## IP05441p (Dmel\CG31937), Drosophila melanogaster

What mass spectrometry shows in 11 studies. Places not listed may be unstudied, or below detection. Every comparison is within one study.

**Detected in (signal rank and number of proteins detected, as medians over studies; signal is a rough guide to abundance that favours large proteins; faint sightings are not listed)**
midgut [rank 810 of 2400 (1 study)]
prepupa [rank 1500 of 6900 (1 study)]
larva [rank 1700 of 5100 (2 studies, 1600 to 1800)]
flight muscle [rank 1300 of 2200 (1 study)]
head [rank 2200 of 5100 (2 studies, 2100 to 2400)]

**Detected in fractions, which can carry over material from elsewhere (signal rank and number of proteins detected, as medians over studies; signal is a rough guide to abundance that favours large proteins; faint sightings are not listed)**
S2 cells, lipid droplets [rank 720 of 4100 (1 study)]

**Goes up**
Fl(2)d knockdown vs lacZ control knockdown [Drosophila S2R+ cells]: 1.6x (n=4)

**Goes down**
P. entomophila infection (16 h) vs uninfected [dissected guts of adult female Drosophila melanogaster]: 1.7x (n=5)

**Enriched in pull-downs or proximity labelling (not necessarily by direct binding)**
ER BirA*G3-ER vs cytosolic V5-TurboID labeling [NeutrAvidin pull-downs of biotinylated proteins from fat body of Drosophila melanogaster larvae 6 h after wing imaginal disc ablation]: 2.2x (n=3)
Hrp48-GFP pull-down vs GFP alone [anti-GFP pull-downs from ovaries of transgenic Drosophila melanogaster flies]: quantified only in Hrp48 (n=3)
Nanos-GFP pull-down vs GFP alone [anti-GFP pull-downs from ovaries of transgenic Drosophila melanogaster flies]: quantified only in Nanos (n=3)